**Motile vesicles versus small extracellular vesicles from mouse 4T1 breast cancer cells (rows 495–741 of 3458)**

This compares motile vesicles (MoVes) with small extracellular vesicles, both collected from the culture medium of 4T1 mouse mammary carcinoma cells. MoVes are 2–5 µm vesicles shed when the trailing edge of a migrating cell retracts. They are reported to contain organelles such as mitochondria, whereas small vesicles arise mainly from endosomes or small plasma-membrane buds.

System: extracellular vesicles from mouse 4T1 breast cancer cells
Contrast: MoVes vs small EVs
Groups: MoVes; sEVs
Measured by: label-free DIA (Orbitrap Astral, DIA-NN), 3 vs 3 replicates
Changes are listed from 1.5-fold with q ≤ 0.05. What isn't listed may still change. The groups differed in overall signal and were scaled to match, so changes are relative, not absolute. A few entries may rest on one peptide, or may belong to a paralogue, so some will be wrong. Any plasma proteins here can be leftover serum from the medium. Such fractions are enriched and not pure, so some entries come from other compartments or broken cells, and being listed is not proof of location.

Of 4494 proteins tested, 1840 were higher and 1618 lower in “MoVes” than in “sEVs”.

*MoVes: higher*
gene,description,factor,same_direction_in,q
Mrpl24,Large ribosomal subunit protein uL24m,100-fold,3/3,1e-07
Slc25a11,Mitochondrial 2-oxoglutarate/malate carrier protein,100-fold,3/3,1e-08
Mrps27,Small ribosomal subunit protein mS27,100-fold,3/3,0.0002
Atp5pb,"ATP synthase peripheral stalk subunit b, mitochondrial",100-fold,3/3,3e-09
Pcca,"Propionyl-CoA carboxylase alpha chain, mitochondrial",99-fold,3/3,2e-05
Mrps12,Small ribosomal subunit protein uS12m,99-fold,3/3,2e-06
Echdc3,"Enoyl-CoA hydratase domain-containing protein 3, mitochondrial",98-fold,3/3,4e-07
Hibch,"3-hydroxyisobutyryl-CoA hydrolase, mitochondrial",98-fold,3/3,4e-07
Oxct1,"Succinyl-CoA:3-ketoacid coenzyme A transferase 1, mitochondrial",98-fold,3/3,5e-09
Mrpl47,Large ribosomal subunit protein uL29m,98-fold,3/3,1e-06
Acadvl,"Very long-chain specific acyl-CoA dehydrogenase, mitochondrial",95-fold,3/3,2e-07
Pmpca,Mitochondrial-processing peptidase subunit alpha,94-fold,3/3,7e-08
Rcn2,Reticulocalbin-2,94-fold,3/3,2e-07
Ech1,"Delta(3,5)-Delta(2,4)-dienoyl-CoA isomerase, mitochondrial",94-fold,3/3,5e-07
Ndufa13,NADH dehydrogenase [ubiquinone] 1 alpha subcomplex subunit 13,93-fold,3/3,4e-07
Phb2,Prohibitin-2,93-fold,3/3,2e-09
Dnajc11,DnaJ homolog subfamily C member 11,92-fold,3/3,4e-07
Tmem160,Transmembrane protein 160,91-fold,3/3,0.0009
Ndufa12,NADH dehydrogenase [ubiquinone] 1 alpha subcomplex subunit 12,90-fold,3/3,2e-08
Cnpy2,Protein canopy homolog 2,90-fold,3/3,1e-08
Cox6b1,Cytochrome c oxidase subunit 6B1,89-fold,3/3,3e-07
Sfxn3,Sideroflexin-3,88-fold,3/3,2e-08
Atp5mk,"ATP synthase F(0) complex subunit k, mitochondrial",87-fold,3/3,2e-07
Phb1,Prohibitin 1,87-fold,3/3,2e-09
Iars2,"Isoleucine--tRNA ligase, mitochondrial",86-fold,3/3,8e-07
Atp5pd,"ATP synthase peripheral stalk subunit d, mitochondrial",86-fold,3/3,2e-09
Abcb7,"Iron-sulfur clusters transporter ABCB7, mitochondrial",86-fold,3/3,4e-06
Apool,MICOS complex subunit Mic27,85-fold,3/3,6e-08
Tomm22,Mitochondrial import receptor subunit TOM22 homolog,85-fold,3/3,4e-05
Suclg1,"Succinate--CoA ligase [ADP/GDP-forming] subunit alpha, mitochondrial",84-fold,3/3,9e-07
Ndufaf2,NADH dehydrogenase [ubiquinone] 1 alpha subcomplex assembly factor 2,84-fold,3/3,3e-06
Nup210,Nuclear pore membrane glycoprotein 210,82-fold,3/3,1e-06
Erlin2,Erlin-2,82-fold,3/3,3e-09
Ung,Uracil-DNA glycosylase,81-fold,3/3,1e-06
Uqcc4,Ubiquinol-cytochrome c reductase complex assembly factor 4,81-fold,3/3,3e-06
Bcat2,"Branched-chain-amino-acid aminotransferase, mitochondrial",81-fold,3/3,1e-06
Mesd,LRP chaperone MESD,80-fold,3/3,7e-09
Sdhd,"Succinate dehydrogenase [ubiquinone] cytochrome b small subunit, mitochondrial",80-fold,3/3,0.0001
Aldh2,"Aldehyde dehydrogenase, mitochondrial",80-fold,3/3,1e-09
Isca2,"Iron-sulfur cluster assembly 2 homolog, mitochondrial",80-fold,3/3,4e-07
Erap1,Endoplasmic reticulum aminopeptidase 1,80-fold,3/3,5e-08
Ethe1,"Persulfide dioxygenase ETHE1, mitochondrial",79-fold,3/3,1e-08
Poldip2,Polymerase delta-interacting protein 2,77-fold,3/3,1e-06
Agk,"Acylglycerol kinase, mitochondrial",76-fold,3/3,1e-06
Txndc12,Thioredoxin domain-containing protein 12,74-fold,3/3,1e-08
Atp5po,"ATP synthase peripheral stalk subunit OSCP, mitochondrial",73-fold,3/3,2e-07
Gfm1,"Elongation factor G, mitochondrial",73-fold,3/3,1e-08
Rpn2,Dolichyl-diphosphooligosaccharide--protein glycosyltransferase subunit 2,72-fold,3/3,9e-09
Npc2,NPC intracellular cholesterol transporter 2,72-fold,3/3,2e-08
Mtatp8,ATP synthase F(0) complex subunit 8,71-fold,3/3,3e-08
Tmtc3,Protein O-mannosyl-transferase TMTC3,71-fold,3/3,5e-08
Dnaja3,"DnaJ homolog subfamily A member 3, mitochondrial",70-fold,3/3,6e-08
Mlec,Malectin,70-fold,3/3,8e-09
Sun1,SUN domain-containing protein 1,70-fold,3/3,2e-07
Dad1,Dolichyl-diphosphooligosaccharide--protein glycosyltransferase subunit DAD1,69-fold,3/3,6e-08
Txnrd2,"Thioredoxin reductase 2, mitochondrial",67-fold,3/3,2e-07
Pam16,Mitochondrial import inner membrane translocase subunit TIM16,67-fold,3/3,0.0002
Ndufa8,NADH dehydrogenase [ubiquinone] 1 alpha subcomplex subunit 8,67-fold,3/3,0.0009
Dhrs4,Dehydrogenase/reductase SDR family member 4,67-fold,3/3,9e-08
Glrx5,"Glutaredoxin-related protein 5, mitochondrial",67-fold,3/3,1e-07
Apoo,MICOS complex subunit Mic26,67-fold,3/3,0.001
Mrpl23,Large ribosomal subunit protein uL23m,67-fold,3/3,2e-05
Nipsnap1,Protein NipSnap homolog 1,66-fold,3/3,4e-08
Clptm1l,Lipid scramblase CLPTM1L,66-fold,3/3,5e-06
Wfdc2,WAP four-disulfide core domain protein 2,66-fold,3/3,6e-07
Elovl1,Very long chain fatty acid elongase 1,65-fold,3/3,2e-06
Vars2,"Valine--tRNA ligase, mitochondrial",65-fold,3/3,6e-06
Ndufa7,NADH dehydrogenase [ubiquinone] 1 alpha subcomplex subunit 7,65-fold,3/3,3e-05
Poglut1,Protein O-glucosyltransferase 1,64-fold,3/3,7e-08
Acat1,"Acetyl-CoA acetyltransferase, mitochondrial",63-fold,3/3,2e-08
Prdx4,Peroxiredoxin-4,62-fold,3/3,5e-09
Stt3a,Dolichyl-diphosphooligosaccharide--protein glycosyltransferase subunit STT3A,62-fold,3/3,2e-09
Rpn1,Dolichyl-diphosphooligosaccharide--protein glycosyltransferase subunit 1,61-fold,3/3,2e-09
Fh,"Fumarate hydratase, mitochondrial",61-fold,3/3,5e-09
Pofut1,GDP-fucose protein O-fucosyltransferase 1,60-fold,3/3,9e-08
Ncln,BOS complex subunit NCLN,60-fold,3/3,2e-08
Calu,Calumenin,60-fold,3/3,5e-09
Ckap4,Cytoskeleton-associated protein 4,60-fold,3/3,4e-08
Ndufa9,"NADH dehydrogenase [ubiquinone] 1 alpha subcomplex subunit 9, mitochondrial",60-fold,3/3,0.0008
Alg10b,"Dol-P-Glc:Glc(2)Man(9)GlcNAc(2)-PP-Dol alpha-1,2-glucosyltransferase",60-fold,3/3,3e-07
Auh,"Methylglutaconyl-CoA hydratase, mitochondrial",59-fold,3/3,6e-06
Tmem43,Transmembrane protein 43,59-fold,3/3,5e-09
Dnajc10,DnaJ homolog subfamily C member 10,58-fold,3/3,6e-09
Emc1,ER membrane protein complex subunit 1,58-fold,3/3,1e-08
Echs1,"Enoyl-CoA hydratase, mitochondrial",58-fold,3/3,3e-07
Mrpl37,Large ribosomal subunit protein mL37,56-fold,3/3,7e-07
Ndufaf4,NADH dehydrogenase [ubiquinone] 1 alpha subcomplex assembly factor 4,56-fold,3/3,0.0001
Cox5b,"Cytochrome c oxidase subunit 5B, mitochondrial",56-fold,3/3,3e-05
Stt3b,Dolichyl-diphosphooligosaccharide--protein glycosyltransferase subunit STT3B,55-fold,3/3,6e-08
Tars2,"Threonine--tRNA ligase, mitochondrial",55-fold,3/3,6e-05
Sucla2,"Succinate--CoA ligase [ADP-forming] subunit beta, mitochondrial",55-fold,3/3,1e-07
Sdf2,Stromal cell-derived factor 2,54-fold,3/3,3e-07
Nln,"Neurolysin, mitochondrial",54-fold,3/3,8e-09
Uggt1,UDP-glucose:glycoprotein glucosyltransferase 1,54-fold,3/3,3e-09
Magt1,Dolichyl-diphosphooligosaccharide--protein glycosyltransferase subunit MAGT1,54-fold,3/3,6e-08
Ndufa2,NADH dehydrogenase [ubiquinone] 1 alpha subcomplex subunit 2,53-fold,3/3,4e-07
Mia3,Transport and Golgi organization protein 1 homolog,52-fold,3/3,1e-07
Slc25a10,Mitochondrial dicarboxylate carrier,52-fold,3/3,0.0004
Ssr1,Translocon-associated protein subunit alpha,52-fold,3/3,9e-09
Glb1,Beta-galactosidase,51-fold,3/3,5e-09
Pgs1,"CDP-diacylglycerol--glycerol-3-phosphate 3-phosphatidyltransferase, mitochondrial",51-fold,3/3,3e-08
Pigt,GPI-anchor transamidase component PIGT,50-fold,3/3,1e-07
Pdia5,Protein disulfide-isomerase A5,50-fold,3/3,3e-08
Ppa2,"Inorganic pyrophosphatase 2, mitochondrial",50-fold,3/3,5e-08
Eral1,"GTPase Era, mitochondrial",49-fold,3/3,2e-05
Cyb5b,Cytochrome b5 type B,49-fold,3/3,2e-07
Erlin1,Erlin-1,49-fold,3/3,3e-05
Pgap1,GPI inositol-deacylase,49-fold,3/3,2e-07
Mthfd1l,"Monofunctional C1-tetrahydrofolate synthase, mitochondrial",48-fold,3/3,3e-08
Emc6,ER membrane protein complex subunit 6,48-fold,3/3,9e-08
Slirp,"SRA stem-loop-interacting RNA-binding protein, mitochondrial",48-fold,3/3,2e-06
Ganab,Neutral alpha-glucosidase AB,48-fold,3/3,2e-09
Ak3,"GTP:AMP phosphotransferase AK3, mitochondrial",47-fold,3/3,3e-07
Tmbim6,Bax inhibitor 1,47-fold,3/3,9e-07
Nudt8,Mitochondrial coenzyme A diphosphatase NUDT8,47-fold,3/3,1e-05
Echdc2,"Enoyl-CoA hydratase domain-containing protein 2, mitochondrial",47-fold,3/3,4e-06
Ctbs,Di-N-acetylchitobiase,46-fold,3/3,2e-05

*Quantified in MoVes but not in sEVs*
id,protein,replicates_detected
Rnf139,E3 ubiquitin-protein ligase RNF139,3/3
Ccdc127,Coiled-coil domain-containing protein 127,3/3
Mrm1,"rRNA methyltransferase 1, mitochondrial",3/3
Tuft1,Tuftelin,3/3
B3galnt2,"UDP-GalNAc:beta-1,3-N-acetylgalactosaminyltransferase 2",3/3
Q9CWB7,Glutaredoxin-like protein C5orf63 homolog,3/3
Mterf1b,"Transcription termination factor 1b, mitochondrial",3/3
Q9D9H8,Mitochondrial protein C2orf69 homolog,3/3
Dnhd1,Dynein heavy chain domain-containing protein 1,3/3
Elovl6,Very long chain fatty acid elongase 6,3/3
Fastk,Fas-activated serine/threonine kinase,3/3
Mfsd3,Major facilitator superfamily domain-containing protein 3,3/3

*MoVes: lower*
gene,protein,factor,same_direction_in,q
Tubb2a,Tubulin beta-2A chain,12-fold,3/3,8e-06
Psmd13,26S proteasome non-ATPase regulatory subunit 13,12-fold,3/3,2e-06
Ctbp1,C-terminal-binding protein 1,12-fold,2/2,0.0001
Top2a,DNA topoisomerase 2-alpha,12-fold,3/3,2e-05
Plekhb2,Pleckstrin homology domain-containing family B member 2,12-fold,3/3,5e-07
Tubgcp2,Gamma-tubulin complex component 2,12-fold,3/3,0.002
Vrk1,Serine/threonine-protein kinase VRK1,12-fold,2/2,0.0005
Rcc2,Protein RCC2,12-fold,3/3,6e-07
Rps17,Small ribosomal subunit protein eS17,11-fold,3/3,9e-06
Bub3,Mitotic checkpoint protein BUB3,11-fold,3/3,4e-06
Hmgb2,High mobility group protein B2,11-fold,3/3,5e-06
Anxa11,Annexin A11,11-fold,3/3,2e-08
Ran,GTP-binding nuclear protein Ran,11-fold,3/3,4e-08
Psmd12,26S proteasome non-ATPase regulatory subunit 12,11-fold,3/3,2e-07
Tubb4a,Tubulin beta-4A chain,11-fold,3/3,6e-07
Sf3b1,Splicing factor 3B subunit 1,11-fold,3/3,1e-06
Psmc5,26S proteasome regulatory subunit 8,11-fold,3/3,6e-05
Eif3h,Eukaryotic translation initiation factor 3 subunit H,11-fold,3/3,0.0003
Ranbp9,Ran-binding protein 9,11-fold,2/2,3e-05
Prmt1,Protein arginine N-methyltransferase 1,11-fold,3/3,6e-08
Ehd3,EH domain-containing protein 3,11-fold,2/2,6e-05
Fmnl2,Formin-like protein 2,11-fold,3/3,3e-07
Psmd3,26S proteasome non-ATPase regulatory subunit 3,11-fold,3/3,1e-06
Psmd14,26S proteasome non-ATPase regulatory subunit 14,11-fold,3/3,3e-07
Nolc1,Nucleolar and coiled-body phosphoprotein 1,10-fold,2/2,0.0001
Farsa,Phenylalanine--tRNA ligase alpha subunit,10-fold,3/3,2e-06
Pfkl,"ATP-dependent 6-phosphofructokinase, liver type",10-fold,3/3,9e-08
Hnrnpk,Heterogeneous nuclear ribonucleoprotein K,10-fold,3/3,1e-05
Eprs1,Bifunctional glutamate/proline--tRNA ligase,10-fold,3/3,3e-07
Anp32b,Acidic leucine-rich nuclear phosphoprotein 32 family member B,10-fold,3/3,4e-07
Psmc1,26S proteasome regulatory subunit 4,10-fold,3/3,5e-06
Ddx17,Probable ATP-dependent RNA helicase DDX17,10-fold,3/3,7e-05
Eif3f,Eukaryotic translation initiation factor 3 subunit F,10-fold,3/3,0.0001
Ctps1,CTP synthase 1,10-fold,3/3,1e-07
Trim14,Tripartite motif-containing protein 14,10-fold,3/3,1e-05
Wwp2,NEDD4-like E3 ubiquitin-protein ligase WWP2,10-fold,3/3,2e-07
Map4k4,Mitogen-activated protein kinase kinase kinase kinase 4,10-fold,3/3,8e-07
Phip,PH-interacting protein,10-fold,2/2,0.0001
Anxa9,Annexin A9,10-fold,3/3,8e-05
Ddx18,ATP-dependent RNA helicase DDX18,10-fold,2/2,0.0004
Ssrp1,FACT complex subunit SSRP1,10-fold,3/3,5e-07
Enpp1,Ectonucleotide pyrophosphatase/phosphodiesterase family member 1,10-fold,3/3,0.0003
Psmd2,26S proteasome non-ATPase regulatory subunit 2,10-fold,3/3,2e-07
Ptgfrn,Prostaglandin F2 receptor negative regulator,9.9-fold,3/3,4e-09
Gca,Grancalcin,9.9-fold,3/3,0.0001
Pcna,Proliferating cell nuclear antigen,9.9-fold,3/3,6e-07
Gmps,GMP synthase [glutamine-hydrolyzing],9.9-fold,3/3,5e-05
Tuba4a,Tubulin alpha-4A chain,9.8-fold,3/3,2e-06
Tubb4b,Tubulin beta-4B chain,9.8-fold,3/3,3e-07
Chd4,Chromodomain-helicase-DNA-binding protein 4,9.8-fold,2/2,6e-05
Cd81,CD81 antigen,9.7-fold,3/3,3e-07
Itch,E3 ubiquitin-protein ligase Itchy,9.7-fold,3/3,4e-07
Uba2,SUMO-activating enzyme subunit 2,9.5-fold,3/3,0.007
Gpn3,GPN-loop GTPase 3,9.5-fold,3/3,0.009
Cystm1,Cysteine-rich and transmembrane domain-containing protein 1,9.4-fold,3/3,3e-08
Nrbp1,Nuclear receptor-binding protein,9.4-fold,2/2,3e-05
Rps12,Small ribosomal subunit protein eS12,9.4-fold,3/3,2e-05
Serpinf1,Pigment epithelium-derived factor,9.4-fold,3/3,2e-05
Rad50,DNA repair protein RAD50,9.3-fold,2/2,0.009
Tubb5,Tubulin beta-5 chain,9.3-fold,3/3,9e-07
Vars1,Valine--tRNA ligase,9.3-fold,3/3,3e-08
Prpf8,Pre-mRNA-processing-splicing factor 8,9.3-fold,3/3,2e-06
Luc7l2,Putative RNA-binding protein Luc7-like 2,9.3-fold,3/3,0.003
Tigit,T-cell immunoreceptor with Ig and ITIM domains,9.2-fold,2/2,1e-05
Dync1li1,Cytoplasmic dynein 1 light intermediate chain 1,9.2-fold,3/3,3e-06
Rpl22,Large ribosomal subunit protein eL22,9.2-fold,3/3,3e-08
Tspan14,Tetraspanin-14,9.1-fold,3/3,2e-07
Sfpq,"Splicing factor, proline- and glutamine-rich",9.1-fold,3/3,2e-05
Dera,Deoxyribose-phosphate aldolase,9-fold,2/2,0.004
Tubb6,Tubulin beta-6 chain,9-fold,3/3,8e-07
Tep1,Telomerase protein component 1,9-fold,3/3,0.001
Rab13,Ras-related protein Rab-13,9-fold,3/3,2e-06
Cct7,T-complex protein 1 subunit eta,8.9-fold,3/3,1e-07
Prpf38b,Pre-mRNA-splicing factor 38B,8.9-fold,3/3,0.0003
Ift140,Intraflagellar transport protein 140 homolog,8.9-fold,2/2,0.001
Dnmbp,Dynamin-binding protein,8.8-fold,3/3,2e-06
Psmc6,26S proteasome regulatory subunit 10B,8.7-fold,3/3,5e-05
Samhd1,Deoxynucleoside triphosphate triphosphohydrolase SAMHD1,8.7-fold,3/3,2e-05
Mybbp1a,Myb-binding protein 1A,8.7-fold,3/3,0.0004
Psmd7,26S proteasome non-ATPase regulatory subunit 7,8.7-fold,3/3,9e-07
Alpl,"Alkaline phosphatase, tissue-nonspecific isozyme",8.5-fold,3/3,2e-07
Ugdh,UDP-glucose 6-dehydrogenase,8.5-fold,3/3,2e-06
Ubr4,E3 ubiquitin-protein ligase UBR4,8.5-fold,3/3,0.0006
Eif4a3,Eukaryotic initiation factor 4A-III,8.4-fold,3/3,0.0002
Rpa1,Replication protein A 70 kDa DNA-binding subunit,8.4-fold,2/2,0.0003
Farsb,Phenylalanine--tRNA ligase beta subunit,8.4-fold,3/3,2e-05
Tubal3,Tubulin alpha chain-like 3,8.3-fold,2/2,0.0003
Cbx3,Chromobox protein homolog 3,8.3-fold,3/3,3e-05
Wipi1,WD repeat domain phosphoinositide-interacting protein 1,8.2-fold,2/2,8e-05
Hdac6,Protein deacetylase HDAC6,8.2-fold,2/2,0.01
Abraxas2,BRISC complex subunit Abraxas 2,8.2-fold,2/2,0.04
Pelp1,"Proline-, glutamic acid- and leucine-rich protein 1",8.1-fold,3/3,0.0001
Rpl23a,Large ribosomal subunit protein uL23,8.1-fold,3/3,6e-06
Serpine2,Glia-derived nexin,8.1-fold,3/3,0.0001
Igbp1,Immunoglobulin-binding protein 1,8.1-fold,3/3,3e-05
Cp,Ceruloplasmin,8.1-fold,3/3,3e-07
Aco1,Cytoplasmic aconitate hydratase,8.1-fold,3/3,9e-07
Ube3a,Ubiquitin-protein ligase E3A,8.1-fold,3/3,0.004
Clu,Clusterin,8-fold,3/3,1e-07
Smarce1,SWI/SNF-related matrix-associated actin-dependent regulator of chromatin subfamily E member 1,8-fold,2/2,0.0003
Ecpas,Proteasome adapter and scaffold protein ECM29,7.9-fold,2/2,2e-05
Eif3l,Eukaryotic translation initiation factor 3 subunit L,7.8-fold,3/3,7e-08
Rpl23,Large ribosomal subunit protein uL14,7.8-fold,3/3,0.0001
Anxa6,Annexin A6,7.8-fold,3/3,1e-08
Ncl,Nucleolin,7.8-fold,3/3,5e-08
Fubp1,Far upstream element-binding protein 1,7.8-fold,3/3,4e-05
H4c1,Histone H4,7.8-fold,3/3,1e-08
Psmd1,26S proteasome non-ATPase regulatory subunit 1,7.8-fold,3/3,1e-06
Eftud2,116 kDa U5 small nuclear ribonucleoprotein component,7.7-fold,3/3,4e-06
Fat3,Protocadherin Fat 3,7.7-fold,3/3,2e-05
Rtcb,RNA-splicing ligase RtcB homolog,7.7-fold,3/3,0.0002
Sec31a,Protein transport protein Sec31A,7.7-fold,3/3,2e-05
Rpp30,Ribonuclease P protein subunit p30,7.6-fold,2/2,0.0001
Wars1,"Tryptophan--tRNA ligase, cytoplasmic",7.6-fold,3/3,0.0002
Cse1l,Exportin-2,7.5-fold,3/3,3e-07
Gnpnat1,Glucosamine 6-phosphate N-acetyltransferase,7.5-fold,3/3,0.0004
Blvrb,Flavin reductase (NADPH),7.5-fold,3/3,9e-05
Cd9,CD9 antigen,7.5-fold,3/3,3e-05